# Camphor

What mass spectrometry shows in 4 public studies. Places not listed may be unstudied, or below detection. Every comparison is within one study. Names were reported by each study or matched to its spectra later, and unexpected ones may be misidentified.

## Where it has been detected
- rhizome (Boesenbergia rotunda) | 1 study
- rhizome (Curcuma aeruginosa) | 1 study
- rhizome (Curcuma heyneana) | 1 study
- rhizome (Curcuma petiolata) | 1 study
- rhizome (Curcuma zedoaria) | 1 study
- root (Cynodon transvaalensis with Belonolaimus longicaudatus) | 1 study
- flag leaf (Triticum aestivum) | 1 study
- rhizome (Zingiber aromaticum) | 1 study
- rhizome (Zingiber zerumbet) | 1 study
- dental plaque (microbial community with Homo sapiens) | 1 study